BT_1300 DUF2764 domain-containing protein, Bacteroides thetaiotaomicron

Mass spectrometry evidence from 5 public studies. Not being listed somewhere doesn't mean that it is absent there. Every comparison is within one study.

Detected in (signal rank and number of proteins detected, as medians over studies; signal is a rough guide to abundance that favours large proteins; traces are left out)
cultured cells (Bacteroides thetaiotaomicron with Agathobacter rectalis)	no. 780 of 2000 (1 study)
cultured cells	no. 880 of 1900 (4 studies, 660 to 1300)

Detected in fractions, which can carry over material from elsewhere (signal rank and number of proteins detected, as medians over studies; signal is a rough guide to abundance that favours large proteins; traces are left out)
cultured cells, membranes	no. 420 of 3200 (1 study)

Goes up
egg-white protein vs glucose as sole carbon source [Bacteroides thetaiotaomicron VPI-5482 cultures in minimal medium]: 3.3x (n=3)
mucin vs glucose as sole carbon source [Bacteroides thetaiotaomicron VPI-5482 cultures in minimal medium]: 4x (n=3)
soy protein vs glucose as sole carbon source [Bacteroides thetaiotaomicron VPI-5482 cultures in minimal medium]: 3.3x (n=3)
yeast protein vs glucose as sole carbon source [Bacteroides thetaiotaomicron VPI-5482 cultures in minimal medium]: 4.1x (n=3)
ppGpp0 in rokA deletion vs rokA deletion alone [whole cells of Bacteroides thetaiotaomicron VPI-5482]: 1.6x (n=5)